# RHEX Regulator of hemoglobinization and erythroid cell expansion protein, Homo sapiens

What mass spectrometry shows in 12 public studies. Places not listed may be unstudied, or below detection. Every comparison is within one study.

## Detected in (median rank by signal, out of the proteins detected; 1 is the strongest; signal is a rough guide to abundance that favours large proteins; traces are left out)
* skin mast cells | no. 710 of 2900 (1 study)
* adipose tissue mast cells | no. 850 of 3000 (1 study)
* LOUCY cells | no. 2400 of 3600 (1 study)
* HL-60 cells | no. 3000 of 5600 (2 studies, 2700 to 3200)
* Kasumi-1 cells | no. 2800 of 4500 (1 study)
* OCI-AML3 cells | no. 2700 of 4100 (1 study)

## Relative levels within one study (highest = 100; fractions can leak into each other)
* P12-ICHIKAWA cells 100, MOLT-16 cells 97, MOLT-17 cells 92, MOLT-13 cells 82, down to HPB-ALL cells 3

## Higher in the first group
* sodium butyrate (0.5 mM, 5 days) vs undifferentiated — human HL-60 clone 15 cells — 4.5× (n=4)
* sodium butyrate plus IL-5 (5 days) vs undifferentiated — human HL-60 clone 15 cells — 5.2× (n=4)
* triciribine (24 h) vs DMSO (24 h) — human P12-ICHIKAWA T-cell acute lymphoblastic leukemia cells — 1.3× (n=4)

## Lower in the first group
* large cell neuroendocrine carcinoma vs adenocarcinoma — early-stage non-small cell lung cancer tumours — 1.8× (n=10)

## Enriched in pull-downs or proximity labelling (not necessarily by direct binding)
* IRE1α-TurboID vs V5-TurboID control, both with tunicamycin — streptavidin pull-downs of biotinylated proteins from human HMC-1.2 mast cell leukemia cells expressing IRE1α-TurboID vs streptavidin pull-downs of biotinylated proteins from human HMC-1.2 mast cell leukemia cells expressing V5-TurboID — 6.1× (n=3)
* IRE1β-TurboID vs V5-TurboID control, both with tunicamycin — streptavidin pull-downs of biotinylated proteins from human HMC-1.2 mast cell leukemia cells expressing IRE1β-TurboID vs streptavidin pull-downs of biotinylated proteins from human HMC-1.2 mast cell leukemia cells expressing V5-TurboID — 3.3× (n=3)

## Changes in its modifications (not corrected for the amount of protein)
* S162 phosphorylation (Q6ZWK4): SCF (8 min) vs untreated — human skin-derived mast cells cultured from skin — 5.7× higher (n=3)
* S49 phosphorylation (Q6ZWK4): SCF (8 min) vs untreated — human skin-derived mast cells cultured from skin — 1.8× higher (n=3)
* S49 phosphorylation (Q6ZWK4): SCF (30 min) vs untreated — human skin-derived mast cells cultured from skin — 1.8× higher (n=3)
* S49 phosphorylation (Q6ZWK4): SCF (8 min) vs untreated — human skin-derived mast cells cultured from foreskin tissue — 1.8× higher (n=3)
* S49 phosphorylation (Q6ZWK4): SCF (30 min) vs untreated — human skin-derived mast cells cultured from foreskin tissue — 1.8× higher (n=3)
* S80 phosphorylation (Q6ZWK4): SCF (8 min) vs untreated — human skin-derived mast cells cultured from skin — quantified only in SCF 8 min (n=3)
* S80 phosphorylation (Q6ZWK4): SCF (8 min) vs untreated — human skin-derived mast cells cultured from foreskin tissue — quantified only in SCF 8 min (n=3)
* Y141 phosphorylation (Q6ZWK4): SCF (8 min) vs untreated — human skin-derived mast cells cultured from skin — 4.1× higher (n=3)
* Y141 phosphorylation (Q6ZWK4): SCF (30 min) vs untreated — human skin-derived mast cells cultured from skin — 1.8× higher (n=3)
* Y141 phosphorylation (Q6ZWK4): SCF (8 min) vs untreated — human skin-derived mast cells cultured from foreskin tissue — 4.1× higher (n=3)
* Y141 phosphorylation (Q6ZWK4): SCF (30 min) vs untreated — human skin-derived mast cells cultured from foreskin tissue — 1.8× higher (n=3)